== fundc2, FUN14 domain-containing protein 2, Danio rerio ==

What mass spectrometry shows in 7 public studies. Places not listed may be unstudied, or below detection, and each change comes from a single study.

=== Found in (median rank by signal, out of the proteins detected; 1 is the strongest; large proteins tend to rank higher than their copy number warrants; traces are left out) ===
* ventricle; #380 of 5000 (1 study)
* atrium; #580 of 5300 (1 study)
* PAC2 cells; #950 of 6400 (1 study)
* heart; #440 of 1200 (1 study)
* larval trunk; #1000 of 5700 (1 study)
* heart atrium; #460 of 830 (1 study)
* endothelial cells; #1000 of 2000 (1 study)

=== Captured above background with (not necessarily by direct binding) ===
* AHA-labeled (4 mM, 48 h) vs unlabeled control [BONCAT (DBCO-agarose click) pull-downs from whole zebrafish larvae]: 3.6× (n=3)